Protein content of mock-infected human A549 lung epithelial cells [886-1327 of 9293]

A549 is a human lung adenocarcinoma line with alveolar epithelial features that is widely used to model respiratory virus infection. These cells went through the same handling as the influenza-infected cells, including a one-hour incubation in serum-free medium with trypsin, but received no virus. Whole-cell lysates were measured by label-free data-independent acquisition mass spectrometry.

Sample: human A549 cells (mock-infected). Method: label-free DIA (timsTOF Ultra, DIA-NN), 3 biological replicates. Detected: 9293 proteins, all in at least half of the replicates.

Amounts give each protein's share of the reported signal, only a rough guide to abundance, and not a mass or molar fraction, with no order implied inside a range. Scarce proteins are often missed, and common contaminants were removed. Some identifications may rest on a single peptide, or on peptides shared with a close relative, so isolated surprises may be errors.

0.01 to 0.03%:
  ABCB6 – ATP-binding cassette sub-family B member 6 [Q9NP58]
  ABCC1 – Multidrug resistance-associated protein 1 [P33527]
  ABCF2 – ATP-binding cassette sub-family F member 2 [Q9UG63]
  ACACA – Acetyl-CoA carboxylase 1 [Q13085]
  ACO2 – Aconitate hydratase, mitochondrial [Q99798]
  ACOT13 – Acyl-coenzyme A thioesterase 13 [Q9NPJ3]
  ACOT7 – Cytosolic acyl coenzyme A thioester hydrolase [O00154]
  ACOT9 – Acyl-coenzyme A thioesterase 9, mitochondrial [Q9Y305]
  ACTBL2 – Beta-actin-like protein 2 [Q562R1]
  ACTL6A – Actin-like protein 6A [O96019]
  ADAM10 – Disintegrin and metalloproteinase domain-containing protein 10 [O14672]
  ADAR – Double-stranded RNA-specific adenosine deaminase [P55265]
  ADSS2 – Adenylosuccinate synthetase isozyme 2 [P30520]
  AGPS – Alkyldihydroxyacetonephosphate synthase, peroxisomal [O00116]
  AIMP1 – Aminoacyl tRNA synthase complex-interacting multifunctional protein 1 [Q12904]
  AIP – AH receptor-interacting protein [O00170]
  AK1 – Adenylate kinase isoenzyme 1 [P00568]
  AK3 – GTP:AMP phosphotransferase AK3, mitochondrial [Q9UIJ7]
  AK4 – Adenylate kinase 4, mitochondrial [P27144]
  AKR1D1 – Aldo-keto reductase family 1 member D1 [P51857]
  AKT1 – RAC-alpha serine/threonine-protein kinase [P31749]
  ALDH7A1 – Alpha-aminoadipic semialdehyde dehydrogenase [P49419]
  ANP32E – Acidic leucine-rich nuclear phosphoprotein 32 family member E [Q9BTT0]
  ANXA6 – Annexin A6 [P08133]
  AP1G1 – AP-1 complex subunit gamma-1 [O43747]
  AP2A1 – AP-2 complex subunit alpha-1 [O95782]
  AP2A2 – AP-2 complex subunit alpha-2 [O94973]
  APEH – Acylamino-acid-releasing enzyme [P13798]
  ARHGAP1 – Rho GTPase-activating protein 1 [Q07960]
  ARL3 – ADP-ribosylation factor-like protein 3 [P36405]
  ARL8B – ADP-ribosylation factor-like protein 8B [Q9NVJ2]
  ASDURF – ASNSD1 upstream open reading frame protein [L0R819]
  ATF7 – Cyclic AMP-dependent transcription factor ATF-7 [P17544]
  ATG7 – Ubiquitin-like modifier-activating enzyme ATG7 [O95352]
  ATP6V0D1 – V-type proton ATPase subunit d 1 [P61421]
  ATXN2L – Ataxin-2-like protein [Q8WWM7]
  B2M – Beta-2-microglobulin [P61769]
  BCCIP – BRCA2 and CDKN1A-interacting protein [Q9P287]
  BCLAF1 – Bcl-2-associated transcription factor 1 [Q9NYF8]
  BCOR – BCL-6 corepressor [Q6W2J9]
  BLMH – Bleomycin hydrolase [Q13867]
  BLVRA – Biliverdin reductase A [P53004]
  BROX – BRO1 domain-containing protein BROX [Q5VW32]
  BSG – Basigin [P35613]
  BTF3 – Transcription factor BTF3 [P20290]
  BZW2 – eIF5-mimic protein 1 [Q9Y6E2]
  CA12 – Carbonic anhydrase 12 [O43570]
  CAD – Multifunctional protein CAD [P27708]
  CALD1 – Caldesmon [Q05682]
  CAMK2D – Calcium/calmodulin-dependent protein kinase type II subunit delta [Q13557]
  CARS1 – Cysteine--tRNA ligase, cytoplasmic [P49589]
  CAT – Catalase [P04040]
  CBX1 – Chromobox protein homolog 1 [P83916]
  CBX5 – Chromobox protein homolog 5 [P45973]
  CCAR1 – Cell division cycle and apoptosis regulator protein 1 [Q8IX12]
  CCAR2 – Cell cycle and apoptosis regulator protein 2 [Q8N163]
  CCDC124 – Coiled-coil domain-containing protein 124 [Q96CT7]
  CD151 – CD151 antigen [P48509]
  CD47 – Leukocyte surface antigen CD47 [Q08722]
  CEP57 – Centrosomal protein of 57 kDa [Q86XR8]
  CFL2 – Cofilin-2 [Q9Y281]
  CIAPIN1 – Anamorsin [Q6FI81]
  CISD2 – CDGSH iron-sulfur domain-containing protein 2 [Q8N5K1]
  CLINT1 – Clathrin interactor 1 [Q14677]
  CLPTM1 – Putative lipid scramblase CLPTM1 [O96005]
  CLTB – Clathrin light chain B [P09497]
  CLUH – Clustered mitochondria protein homolog [O75153]
  CMBL – Carboxymethylenebutenolidase homolog [Q96DG6]
  CMPK1 – UMP-CMP kinase [P30085]
  COA3 – Cytochrome c oxidase assembly factor 3 homolog, mitochondrial [Q9Y2R0]
  COA6 – Cytochrome c oxidase assembly factor 6 homolog [Q5JTJ3]
  COMT – Catechol O-methyltransferase [P21964]
  COPE – Coatomer subunit epsilon [O14579]
  COPG1 – Coatomer subunit gamma-1 [Q9Y678]
  COPS3 – COP9 signalosome complex subunit 3 [Q9UNS2]
  COPS5 – COP9 signalosome complex subunit 5 [Q92905]
  CORO1B – Coronin-1B [Q9BR76]
  COX6B1 – Cytochrome c oxidase subunit 6B1 [P14854]
  COX7A2L – Cytochrome c oxidase subunit 7A2-like, mitochondrial [O14548]
  COX7C – Cytochrome c oxidase subunit 7C, mitochondrial [P15954]
  CPLX2 – Complexin-2 [Q6PUV4]
  CPPED1 – Serine/threonine-protein phosphatase CPPED1 [Q9BRF8]
  CPSF7 – Cleavage and polyadenylation specificity factor subunit 7 [Q8N684]
  CRKL – Crk-like protein [P46109]
  CSDE1 – Cold shock domain-containing protein E1 [O75534]
  CTNND1 – Catenin delta-1 [O60716]
  CTPS1 – CTP synthase 1 [P17812]
  CYC1 – Cytochrome c1, heme protein, mitochondrial [P08574]
  CYCS – Cytochrome c [P99999]
  DAD1 – Dolichyl-diphosphooligosaccharide--protein glycosyltransferase subunit DAD1 [P61803]
  DCTN1 – Dynactin subunit 1 [Q14203]
  DCTPP1 – dCTP pyrophosphatase 1 [Q9H773]
  DDX1 – ATP-dependent RNA helicase DDX1 [Q92499]
  DDX18 – ATP-dependent RNA helicase DDX18 [Q9NVP1]
  DDX23 – Probable ATP-dependent RNA helicase DDX23 [Q9BUQ8]
  DDX42 – ATP-dependent RNA helicase DDX42 [Q86XP3]
  DECR1 – 2,4-dienoyl-CoA reductase [(3E)-enoyl-CoA-producing], mitochondrial [Q16698]
  DENR – Density-regulated protein [O43583]
  DHFR – Dihydrofolate reductase [P00374]
  DIS3 – Exosome complex exonuclease RRP44 [Q9Y2L1]
  DNAJA2 – DnaJ homolog subfamily A member 2 [O60884]
  DNAJA3 – DnaJ homolog subfamily A member 3, mitochondrial [Q96EY1]
  DNAJB1 – DnaJ homolog subfamily B member 1 [P25685]
  DNAJC12 – DnaJ homolog subfamily C member 12 [Q9UKB3]
  DNAJC7 – DnaJ homolog subfamily C member 7 [Q99615]
  DNAJC8 – DnaJ homolog subfamily C member 8 [O75937]
  DNM3 – Dynamin-3 [Q9UQ16]
  DPYSL3 – Dihydropyrimidinase-related protein 3 [Q14195]
  DUSP3 – Dual specificity protein phosphatase 3 [P51452]
  DYNLRB1 – Dynein light chain roadblock-type 1 [Q9NP97]
  EFCAB5 – EF-hand calcium-binding domain-containing protein 5 [A4FU69]
  EGFR – Epidermal growth factor receptor [P00533]
  EIF2A – Eukaryotic translation initiation factor 2A [Q9BY44]
  EIF2AK2 – Interferon-induced, double-stranded RNA-activated protein kinase [P19525]
  EIF2S3 – Eukaryotic translation initiation factor 2 subunit 3 [P41091]
  EIF3K – Eukaryotic translation initiation factor 3 subunit K [Q9UBQ5]
  EIF3M – Eukaryotic translation initiation factor 3 subunit M [Q7L2H7]
  EIF4G2 – Eukaryotic translation initiation factor 4 gamma 2 [P78344]
  EIF5B – Eukaryotic translation initiation factor 5B [O60841]
  EMC2 – ER membrane protein complex subunit 2 [Q15006]
  EMD – Emerin [P50402]
  ENO2 – Gamma-enolase [P09104]
  ENSA – Alpha-endosulfine [O43768]
  EPB41L1 – Band 4.1-like protein 1 [Q9H4G0]
  EPB41L2 – Band 4.1-like protein 2 [O43491]
  EPDR1 – Mammalian ependymin-related protein 1 [Q9UM22]
  ERGIC1 – Endoplasmic reticulum-Golgi intermediate compartment protein 1 [Q969X5]
  ERLIN2 – Erlin-2 [O94905]
  ESD – S-formylglutathione hydrolase [P10768]
  ESYT1 – Extended synaptotagmin-1 [Q9BSJ8]
  F10 – Coagulation factor X [P00742]
  FAM107B – Protein FAM107B [Q9H098]
  FAM186B – Protein FAM186B [Q8IYM0]
  FAM98B – Protein FAM98B [Q52LJ0]
  FBLL1 – RNA 2'-O-methyltransferase FBLL1 [A6NHQ2]
  FECH – Ferrochelatase, mitochondrial [P22830]
  FHL1 – Four and a half LIM domains protein 1 [Q13642]
  FKBP10 – Peptidyl-prolyl cis-trans isomerase FKBP10 [Q96AY3]
  FLOT1 – Flotillin-1 [O75955]
  FNBP4 – Formin-binding protein 4 [Q8N3X1]
  FUBP3 – Far upstream element-binding protein 3 [Q96I24]
  GALK1 – Galactokinase [P51570]
  GART – Trifunctional purine biosynthetic protein adenosine-3 [P22102]
  GATD3 – Glutamine amidotransferase-like class 1 domain-containing protein 3, mitochondrial [P0DPI2]
  GBA1 – Lysosomal acid glucosylceramidase [P04062]
  GCLC – Glutamate--cysteine ligase catalytic subunit [P48506]
  GEMIN5 – Gem-associated protein 5 [Q8TEQ6]
  GET3 – ATPase GET3 [O43681]
  GFPT1 – Glutamine--fructose-6-phosphate aminotransferase [isomerizing] 1 [Q06210]
  GHITM – Growth hormone-inducible transmembrane protein [Q9H3K2]
  GLRX – Glutaredoxin-1 [P35754]
  GNAI1 – Guanine nucleotide-binding protein G(i) subunit alpha-1 [P63096]
  GNAS – Guanine nucleotide-binding protein G(s) subunit alpha isoforms XLas [Q5JWF2]
  GNB1 – Guanine nucleotide-binding protein G(I)/G(S)/G(T) subunit beta-1 [P62873]
  GNG12 – Guanine nucleotide-binding protein G(I)/G(S)/G(O) subunit gamma-12 [Q9UBI6]
  GNPDA1 – Glucosamine-6-phosphate deaminase 1 [P46926]
  GOLGB1 – Golgin subfamily B member 1 [Q14789]
  GORASP2 – Golgi reassembly-stacking protein 2 [Q9H8Y8]
  GPX8 – Probable glutathione peroxidase 8 [Q8TED1]
  GRB2 – Growth factor receptor-bound protein 2 [P62993]
  GRPEL1 – GrpE protein homolog 1, mitochondrial [Q9HAV7]
  GSN – Gelsolin [P06396]
  GTF2I – General transcription factor II-I [P78347]
  GTF3C5 – General transcription factor 3C polypeptide 5 [Q9Y5Q8]
  GTPBP4 – GTP-binding protein 4 [Q9BZE4]
  H1-0 – Histone H1.0 [P07305]
  HADH – Hydroxyacyl-coenzyme A dehydrogenase, mitochondrial [Q16836]
  HDGFL2 – Hepatoma-derived growth factor-related protein 2 [Q7Z4V5]
  HKDC1 – Hexokinase HKDC1 [Q2TB90]
  HLA-A – HLA class I histocompatibility antigen, A alpha chain [P04439]
  HLA-E – HLA class I histocompatibility antigen, alpha chain E [P13747]
  HM13 – Signal peptide peptidase [Q8TCT9]
  HNRNPH2 – Heterogeneous nuclear ribonucleoprotein H2 [P55795]
  HSD17B11 – Estradiol 17-beta-dehydrogenase 11 [Q8NBQ5]
  HSD17B12 – Very-long-chain 3-oxoacyl-CoA reductase [Q53GQ0]
  HSPBP1 – Hsp70-binding protein 1 [Q9NZL4]
  HTATIP2 – Protein HTATIP2 [Q9BUP3]
  HYOU1 – Hypoxia up-regulated protein 1 [Q9Y4L1]
  IARS2 – Isoleucine--tRNA ligase, mitochondrial [Q9NSE4]
  IDE – Insulin-degrading enzyme [P14735]
  IDH2 – Isocitrate dehydrogenase [NADP], mitochondrial [P48735]
  IDH3B – Isocitrate dehydrogenase [NAD] subunit beta, mitochondrial [O43837]
  IDI1 – Isopentenyl-diphosphate Delta-isomerase 1 [Q13907]
  IFITM3 – Interferon-induced transmembrane protein 3 [Q01628]
  IGF2BP3 – Insulin-like growth factor 2 mRNA-binding protein 3 [O00425]
  IKBIP – Inhibitor of nuclear factor kappa-B kinase-interacting protein [Q70UQ0]
  ILK – Scaffold protein ILK [Q13418]
  IMPA1 – Inositol monophosphatase 1 [P29218]
  IPO7 – Importin-7 [O95373]
  IST1 – IST1 homolog [P53990]
  ITGA3 – Integrin alpha-3 [P26006]
  ITGB6 – Integrin beta-6 [P18564]
  KDM2A – Lysine-specific demethylase 2A [Q9Y2K7]
  KHDRBS1 – KH domain-containing, RNA-binding, signal transduction-associated protein 1 [Q07666]
  KLC1 – Kinesin light chain 1 [Q07866]
  KPNA2 – Importin subunit alpha-1 [P52292]
  LACTB – Serine beta-lactamase-like protein LACTB, mitochondrial [P83111]
  LANCL1 – Glutathione S-transferase LANCL1 [O43813]
  LARP1 – La-related protein 1 [Q6PKG0]
  LBR – Delta(14)-sterol reductase LBR [Q14739]
  LETM1 – Mitochondrial proton/calcium exchanger protein [O95202]
  LMAN1 – Protein ERGIC-53 [P49257]
  LPP – Lipoma-preferred partner [Q93052]
  LRRFIP1 – Leucine-rich repeat flightless-interacting protein 1 [Q32MZ4]
  LSM3 – U6 snRNA-associated Sm-like protein LSm3 [P62310]
  LSM4 – U6 snRNA-associated Sm-like protein LSm4 [Q9Y4Z0]
  LXN – Latexin [Q9BS40]
  LYPLA1 – Acyl-protein thioesterase 1 [O75608]
  MAGT1 – Dolichyl-diphosphooligosaccharide--protein glycosyltransferase subunit MAGT1 [Q9H0U3]
  MAP2K1 – Dual specificity mitogen-activated protein kinase kinase 1 [Q02750]
  MAPK1 – Mitogen-activated protein kinase 1 [P28482]
  MARCKSL1 – MARCKS-related protein [P49006]
  MARS1 – Methionine--tRNA ligase, cytoplasmic [P56192]
  MCM2 – DNA replication licensing factor MCM2 [P49736]
  MCM3 – DNA replication licensing factor MCM3 [P25205]
  MCM5 – DNA replication licensing factor MCM5 [P33992]
  MCTS1 – Malignant T-cell-amplified sequence 1 [Q9ULC4]
  MESD – LRP chaperone MESD [Q14696]
  MET – Hepatocyte growth factor receptor [P08581]
  METAP1 – Methionine aminopeptidase 1 [P53582]
  MGST3 – Glutathione S-transferase 3, mitochondrial [O14880]
  MID1 – E3 ubiquitin-protein ligase Midline-1 [O15344]
  MIEN1 – Migration and invasion enhancer 1 [Q9BRT3]
  MIF – Macrophage migration inhibitory factor [P14174]
  MRPS22 – Small ribosomal subunit protein mS22 [P82650]
  MRTO4 – mRNA turnover protein 4 homolog [Q9UKD2]
  MSH2 – DNA mismatch repair protein Msh2 [P43246]
  MSH6 – DNA mismatch repair protein Msh6 [P52701]
  MTA2 – Metastasis-associated protein MTA2 [O94776]
  MTDH – Protein LYRIC [Q86UE4]
  MTHFD1L – Monofunctional C1-tetrahydrofolate synthase, mitochondrial [Q6UB35]
  MTREX – Exosome RNA helicase MTR4 [P42285]
  MTUS1 – Microtubule-associated tumor suppressor 1 [Q9ULD2]
  MYG1 – MYG1 exonuclease [Q9HB07]
  MYH10 – Myosin-10 [P35580]
  MYO1B – Unconventional myosin-Ib [O43795]
  MYO1E – Unconventional myosin-Ie [Q12965]
  NAA10 – N-alpha-acetyltransferase 10 [P41227]
  NAA15 – N-alpha-acetyltransferase 15, NatA auxiliary subunit [Q9BXJ9]
  NAA50 – N-alpha-acetyltransferase 50 [Q9GZZ1]
  NAE1 – NEDD8-activating enzyme E1 regulatory subunit [Q13564]
  NCBP1 – Nuclear cap-binding protein subunit 1 [Q09161]
  NCEH1 – Neutral cholesterol ester hydrolase 1 [Q6PIU2]
  NDUFA10 – NADH dehydrogenase [ubiquinone] 1 alpha subcomplex subunit 10, mitochondrial [O95299]
  NDUFA13 – NADH dehydrogenase [ubiquinone] 1 alpha subcomplex subunit 13 [Q9P0J0]
  NDUFA9 – NADH dehydrogenase [ubiquinone] 1 alpha subcomplex subunit 9, mitochondrial [Q16795]
  NDUFB10 – NADH dehydrogenase [ubiquinone] 1 beta subcomplex subunit 10 [O96000]
  NDUFB3 – NADH dehydrogenase [ubiquinone] 1 beta subcomplex subunit 3 [O43676]
  NDUFS1 – NADH-ubiquinone oxidoreductase 75 kDa subunit, mitochondrial [P28331]
  NDUFS7 – NADH dehydrogenase [ubiquinone] iron-sulfur protein 7, mitochondrial [O75251]
  NDUFS8 – NADH dehydrogenase [ubiquinone] iron-sulfur protein 8, mitochondrial [O00217]
  NDUFV1 – NADH dehydrogenase [ubiquinone] flavoprotein 1, mitochondrial [P49821]
  NDUFV2 – NADH dehydrogenase [ubiquinone] flavoprotein 2, mitochondrial [P19404]
  NHP2 – H/ACA ribonucleoprotein complex subunit 2 [Q9NX24]
  NIBAN2 – Protein Niban 2 [Q96TA1]
  NIPSNAP1 – Protein NipSnap homolog 1 [Q9BPW8]
  NIPSNAP2 – Protein NipSnap homolog 2 [O75323]
  NIT2 – Omega-amidase NIT2 [Q9NQR4]
  NLN – Neurolysin, mitochondrial [Q9BYT8]
  NLRP2 – NACHT, LRR and PYD domains-containing protein 2 [Q9NX02]
  NMT1 – Glycylpeptide N-tetradecanoyltransferase 1 [P30419]
  NOP16 – Nucleolar protein 16 [Q9Y3C1]
  NOP56 – Nucleolar protein 56 [O00567]
  NOP58 – Nucleolar protein 58 [Q9Y2X3]
  NPC2 – NPC intracellular cholesterol transporter 2 [P61916]
  NPLOC4 – Nuclear protein localization protein 4 homolog [Q8TAT6]
  NSF – Vesicle-fusing ATPase [P46459]
  NSUN2 – RNA cytosine C(5)-methyltransferase NSUN2 [Q08J23]
  NT5C2 – Cytosolic purine 5'-nucleotidase [P49902]
  NUCB1 – Nucleobindin-1 [Q02818]
  NUCB2 – Nucleobindin-2 [P80303]
  NUMA1 – Nuclear mitotic apparatus protein 1 [Q14980]
  NUP205 – Nuclear pore complex protein Nup205 [Q92621]
  NUP98 – Nuclear pore complex protein Nup98-Nup96 [P52948]
  OAT – Ornithine aminotransferase, mitochondrial [P04181]
  OCIAD1 – OCIA domain-containing protein 1 [Q9NX40]
  OGDH – 2-oxoglutarate dehydrogenase complex component E1 [Q02218]
  ORC3 – Origin recognition complex subunit 3 [Q9UBD5]
  OSBPL11 – Oxysterol-binding protein-related protein 11 [Q9BXB4]
  PACSIN2 – Protein kinase C and casein kinase substrate in neurons protein 2 [Q9UNF0]
  PAIP1 – Polyadenylate-binding protein-interacting protein 1 [Q9H074]
  PAK4 – Serine/threonine-protein kinase PAK 4 [O96013]
  PAPSS2 – Bifunctional 3'-phosphoadenosine 5'-phosphosulfate synthase 2 [O95340]
  PBDC1 – Protein PBDC1 [Q9BVG4]
  PDAP1 – 28 kDa heat- and acid-stable phosphoprotein [Q13442]
  PDHA1 – Pyruvate dehydrogenase E1 component subunit alpha, somatic form, mitochondrial [P08559]
  PFDN5 – Prefoldin subunit 5 [Q99471]
  PFDN6 – Prefoldin subunit 6 [O15212]
  PFN2 – Profilin-2 [P35080]
  PHGDH – D-3-phosphoglycerate dehydrogenase [O43175]
  PLA2G4A – Cytosolic phospholipase A2 [P47712]
  PLD3 – 5'-3' exonuclease PLD3 [Q8IV08]
  PLIN3 – Perilipin-3 [O60664]
  PLS1 – Plastin-1 [Q14651]
  PNN – Pinin [Q9H307]
  PNPO – Pyridoxine-5'-phosphate oxidase [Q9NVS9]
  POLR2E – DNA-directed RNA polymerases I, II, and III subunit RPABC1 [P19388]
  PPIL1 – Peptidyl-prolyl cis-trans isomerase-like 1 [Q9Y3C6]
  PPM1G – Protein phosphatase 1G [O15355]
  PPP2R2A – Serine/threonine-protein phosphatase 2A 55 kDa regulatory subunit B alpha isoform [P63151]
  PRKAA1 – 5'-AMP-activated protein kinase catalytic subunit alpha-1 [Q13131]
  PRKCA – Protein kinase C alpha type [P17252]
  PRMT5 – Protein arginine N-methyltransferase 5 [O14744]
  PRPF8 – Pre-mRNA-processing-splicing factor 8 [Q6P2Q9]
  PRPS1 – Ribose-phosphate pyrophosphokinase 1 [P60891]
  PRXL2A – Peroxiredoxin-like 2A [Q9BRX8]
  PSIP1 – PC4 and SFRS1-interacting protein [O75475]
  PSMB2 – Proteasome subunit beta type-2 [P49721]
  PSMD4 – 26S proteasome non-ATPase regulatory subunit 4 [P55036]
  PSMD5 – 26S proteasome non-ATPase regulatory subunit 5 [Q16401]
  PSMD7 – 26S proteasome non-ATPase regulatory subunit 7 [P51665]
  PSMD9 – 26S proteasome non-ATPase regulatory subunit 9 [O00233]
  PSMF1 – Proteasome inhibitor PI31 subunit [Q92530]
  PSPC1 – Paraspeckle component 1 [Q8WXF1]
  PTCD3 – Small ribosomal subunit protein mS39 [Q96EY7]
  PTPN11 – Tyrosine-protein phosphatase non-receptor type 11 [Q06124]
  PUDP – Pseudouridine-5'-phosphatase [Q08623]
  PYCARD – Apoptosis-associated speck-like protein containing a CARD [Q9ULZ3]
  QARS1 – Glutamine--tRNA ligase [P47897]
  RAB13 – Ras-related protein Rab-13 [P51153]
  RAB1B – Ras-related protein Rab-1B [Q9H0U4]
  RAB21 – Ras-related protein Rab-21 [Q9UL25]
  RAB34 – Ras-related protein Rab-34 [Q9BZG1]
  RAB35 – Ras-related protein Rab-35 [Q15286]
  RANGAP1 – Ran GTPase-activating protein 1 [P46060]
  RBM3 – RNA-binding protein 3 [P98179]
  RBM39 – RNA-binding protein 39 [Q14498]
  RBM4 – RNA-binding protein 4 [Q9BWF3]
  RECQL – ATP-dependent DNA helicase Q1 [P46063]
  REEP6 – Receptor expression-enhancing protein 6 [Q96HR9]
  RHOC – Rho-related GTP-binding protein RhoC [P08134]
  RNF213 – E3 ubiquitin-protein ligase RNF213 [Q63HN8]
  RNPS1 – RNA-binding protein with serine-rich domain 1 [Q15287]
  RPA2 – Replication protein A 32 kDa subunit [P15927]
  RPA3 – Replication protein A 14 kDa subunit [P35244]
  RPL37A – Large ribosomal subunit protein eL43 [P61513]
  RPS26 – Small ribosomal subunit protein eS26 [P62854]
  RPUSD3 – Mitochondrial mRNA pseudouridine synthase RPUSD3 [Q6P087]
  RRAS – Ras-related protein R-Ras [P10301]
  RRP12 – RRP12-like protein [Q5JTH9]
  RTN3 – Reticulon-3 [O95197]
  SAFB2 – Scaffold attachment factor B2 [Q14151]
  SAV1 – Protein salvador homolog 1 [Q9H4B6]
  SCAMP1 – Secretory carrier-associated membrane protein 1 [O15126]
  SCD – Stearoyl-CoA desaturase [O00767]
  SCRN1 – Secernin-1 [Q12765]
  SDCBP – Syntenin-1 [O00560]
  SDHB – Succinate dehydrogenase [ubiquinone] iron-sulfur subunit, mitochondrial [P21912]
  SDSL – Serine dehydratase-like [Q96GA7]
  SEC11A – Signal peptidase complex catalytic subunit SEC11A [P67812]
  SEC13 – Protein SEC13 homolog [P55735]
  SEC23A – Protein transport protein Sec23A [Q15436]
  SEC23IP – SEC23-interacting protein [Q9Y6Y8]
  SEC24C – Protein transport protein Sec24C [P53992]
  SEPTIN11 – Septin-11 [Q9NVA2]
  SF1 – Splicing factor 1 [Q15637]
  SF3A1 – Splicing factor 3A subunit 1 [Q15459]
  SF3B4 – Splicing factor 3B subunit 4 [Q15427]
  SF3B6 – Splicing factor 3B subunit 6 [Q9Y3B4]
  SGTA – Small glutamine-rich tetratricopeptide repeat-containing protein alpha [O43765]
  SHMT1 – Serine hydroxymethyltransferase, cytosolic [P34896]
  SKP1 – S-phase kinase-associated protein 1 [P63208]
  SLC12A2 – Solute carrier family 12 member 2 [P55011]
  SLC1A5 – Neutral amino acid transporter B(0) [Q15758]
  SLC25A1 – Tricarboxylate transport protein, mitochondrial [P53007]
  SLC25A11 – Mitochondrial 2-oxoglutarate/malate carrier protein [Q02978]
  SLC25A13 – Electrogenic aspartate/glutamate antiporter SLC25A13, mitochondrial [Q9UJS0]
  SLC25A6 – ADP/ATP translocase 3 [P12236]
  SLC2A1 – Solute carrier family 2, facilitated glucose transporter member 1 [P11166]
  SLIRP – SRA stem-loop-interacting RNA-binding protein, mitochondrial [Q9GZT3]
  SMARCA5 – SWI/SNF-related matrix-associated actin-dependent regulator of chromatin subfamily A member 5 [O60264]
  SMC2 – Structural maintenance of chromosomes protein 2 [O95347]
  SNRNP200 – U5 small nuclear ribonucleoprotein 200 kDa helicase [O75643]
  SNRPA – U1 small nuclear ribonucleoprotein A [P09012]
  SNRPD1 – Small nuclear ribonucleoprotein Sm D1 [P62314]
  SNX6 – Sorting nexin-6 [Q9UNH7]
  SORD – Sorbitol dehydrogenase [Q00796]
  SP100 – Nuclear autoantigen Sp-100 [P23497]
  SPCS3 – Signal peptidase complex subunit 3 [P61009]
  SRM – Spermidine synthase [P19623]
  SRP14 – Signal recognition particle 14 kDa protein [P37108]
  SRP68 – Signal recognition particle subunit SRP68 [Q9UHB9]
  SRP72 – Signal recognition particle subunit SRP72 [O76094]
  SRRT – Serrate RNA effector molecule homolog [Q9BXP5]
  SRSF10 – Serine/arginine-rich splicing factor 10 [O75494]
  STAT3 – Signal transducer and activator of transcription 3 [P40763]
  STOM – Stomatin [P27105]
  STT3A – Dolichyl-diphosphooligosaccharide--protein glycosyltransferase subunit STT3A [P46977]
  SUCLA2 – Succinate--CoA ligase [ADP-forming] subunit beta, mitochondrial [Q9P2R7]
  SUCLG2 – Succinate--CoA ligase [GDP-forming] subunit beta, mitochondrial [Q96I99]
  SUGT1 – Protein SGT1 homolog [Q9Y2Z0]
  SULT1A3/SULT1A4 – Sulfotransferase 1A3 [P0DMM9]
  TAX1BP3 – Tax1-binding protein 3 [O14907]
  TCOF1 – Treacle protein [Q13428]
  TFAM – Transcription factor A, mitochondrial [Q00059]
  THRAP3 – Thyroid hormone receptor-associated protein 3 [Q9Y2W1]
  TIAL1 – Nucleolysin TIAR [Q01085]
  TIMM10 – Mitochondrial import inner membrane translocase subunit Tim10 [P62072]
  TIMM23 – Mitochondrial import inner membrane translocase subunit Tim23 [O14925]
  TIPRL – TIP41-like protein [O75663]
  TJP1 – Tight junction protein 1 [Q07157]
  TMED5 – Transmembrane emp24 domain-containing protein 5 [Q9Y3A6]
  TMEM97 – Sigma intracellular receptor 2 [Q5BJF2]
  TOMM70 – Mitochondrial import receptor subunit TOM70 [O94826]
  TOP1 – DNA topoisomerase 1 [P11387]
  TOP2B – DNA topoisomerase 2-beta [Q02880]
  TOR1AIP1 – Torsin-1A-interacting protein 1 [Q5JTV8]
  TP53I3 – Quinone oxidoreductase PIG3 [Q53FA7]
  TPD52 – Tumor protein D52 [P55327]
  TPR – Nucleoprotein TPR [P12270]
  TRAM1 – Translocating chain-associated membrane protein 1 [Q15629]
  TRIM25 – E3 ubiquitin/ISG15 ligase TRIM25 [Q14258]
  TRMT112 – Multifunctional methyltransferase subunit TRM112-like protein [Q9UI30]
  TSFM – Elongation factor Ts, mitochondrial [P43897]
  TSPAN3 – Tetraspanin-3 [O60637]
  TST – Thiosulfate sulfurtransferase [Q16762]
  TUBB2A – Tubulin beta-2A chain [Q13885]
  UBE2K – Ubiquitin-conjugating enzyme E2 K [P61086]
  UBE2V1 – Ubiquitin-conjugating enzyme E2 variant 1 [Q13404]
  UBLCP1 – Ubiquitin-like domain-containing CTD phosphatase 1 [Q8WVY7]
  UBQLN4 – Ubiquilin-4 [Q9NRR5]
  UBR4 – E3 ubiquitin-protein ligase UBR4 [Q5T4S7]
  UCHL3 – Ubiquitin carboxyl-terminal hydrolase isozyme L3 [P15374]
  UFD1 – Ubiquitin recognition factor in ER-associated degradation protein 1 [Q92890]
  UNC45A – Protein unc-45 homolog A [Q9H3U1]
  UQCRB – Cytochrome b-c1 complex subunit 7 [P14927]
  USP10 – Ubiquitin carboxyl-terminal hydrolase 10 [Q14694]
  USP14 – Ubiquitin carboxyl-terminal hydrolase 14 [P54578]
  USP39 – Ubiquitin carboxyl-terminal hydrolase 39 [Q53GS9]
  USP9X – Ubiquitin carboxyl-terminal hydrolase 9X [Q93008]
  VBP1 – Prefoldin subunit 3 [P61758]
  VDAC3 – Non-selective voltage-gated ion channel VDAC3 [Q9Y277]
  WBP2 – WW domain-binding protein 2 [Q969T9]
  WDR26 – WD repeat-containing protein 26 [Q9H7D7]
  XPO7 – Exportin-7 [Q9UIA9]
  YME1L1 – ATP-dependent zinc metalloprotease YME1L1 [Q96TA2]
  YTHDF3 – YTH domain-containing family protein 3 [Q7Z739]
  ZC3HAV1 – Zinc finger CCCH-type antiviral protein 1 [Q7Z2W4]
  ZMPSTE24 – CAAX prenyl protease 1 homolog [O75844]
  ZNF207 – BUB3-interacting and GLEBS motif-containing protein ZNF207 [O43670]
  ZNF324 – Zinc finger protein 324A [O75467]
  ZNF592 – Zinc finger protein 592 [Q92610]